Solanum lycopersicum LOC101259570 – 60S ribosomal protein L4 C-terminal domain-containing protein

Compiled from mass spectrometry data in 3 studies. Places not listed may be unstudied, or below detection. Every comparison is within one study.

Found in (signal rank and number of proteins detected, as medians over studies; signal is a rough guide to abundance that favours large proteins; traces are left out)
* leaf: rank 100 of 2100 (1 study)
* stamen: rank 240 of 2100 (1 study)

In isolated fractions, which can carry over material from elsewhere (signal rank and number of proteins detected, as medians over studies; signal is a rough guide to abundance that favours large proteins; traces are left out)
* phloem exudate: rank 140 of 1900 (1 study)